**CTHT_0028810 (Signal recognition particle subunit SRP72), Chaetomium thermophilum**

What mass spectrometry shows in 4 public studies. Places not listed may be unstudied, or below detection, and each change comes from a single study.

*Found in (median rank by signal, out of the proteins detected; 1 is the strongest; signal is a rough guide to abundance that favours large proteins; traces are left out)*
mycelium  #700 of 3700 (1 study)
cultured cells  #1400 of 5000 (1 study)

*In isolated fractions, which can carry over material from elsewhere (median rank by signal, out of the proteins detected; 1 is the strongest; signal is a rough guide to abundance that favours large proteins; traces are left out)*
cultured cells, high-molecular-weight SEC fractions  #850 of 3000 (1 study)

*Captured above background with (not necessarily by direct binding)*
anti-FLAG pull-downs from Chaetomium thermophilum membranes | SND3-TwinStrep/CCDC47-FLAG pull-down vs wild-type control pull-down | 3.1× (n=4)